## IGSF6 (Immunoglobulin superfamily member 6), Homo sapiens

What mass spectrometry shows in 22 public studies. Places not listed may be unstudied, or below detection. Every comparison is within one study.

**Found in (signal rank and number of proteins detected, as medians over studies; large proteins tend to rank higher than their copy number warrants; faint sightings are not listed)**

  intermediate monocytes; rank 2200 of 4100 (1 study)
  neutrophils; rank 2000 of 3200 (3 studies, 1600 to 2200)
  blood neutrophils; rank 2400 of 4100 (6 studies, 1600 to 3100)
  monocyte-derived macrophages; rank 2900 of 5700 (5 studies, 1200 to 3400)
  iPSC-derived macrophages; rank 4100 of 9100 (1 study)
  peripheral blood mononuclear cells; rank 3700 of 6600 (1 study)
  microglia; rank 4300 of 7200 (1 study)
  iPSC-derived microglia; rank 4100 of 6500 (1 study)
  pleura; rank 3800 of 5500 (1 study)

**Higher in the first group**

  7 days storage vs immediate processing, citrate tube, in large extracellular vesicles isolated from blood plasma of healthy adults: quantified only in Citrate 7 d (n=3)

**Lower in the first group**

  LPS (24 h) vs unstimulated, in human iPSC-derived macrophages (KOLF2 line) differentiated in culture: 2× (n=3)
  large cell neuroendocrine carcinoma vs adenocarcinoma, in early-stage non-small cell lung cancer tumours: 1.4× (n=10)

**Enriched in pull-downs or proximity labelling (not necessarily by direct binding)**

  BirA-KINDLIN3 vs wild type, both without added biotin, in streptavidin pull-downs from human NB4 promyelocytic leukemia cells differentiated with ATRA for 7 days: quantified only in BirA-KINDLIN3 no biotin (n=3)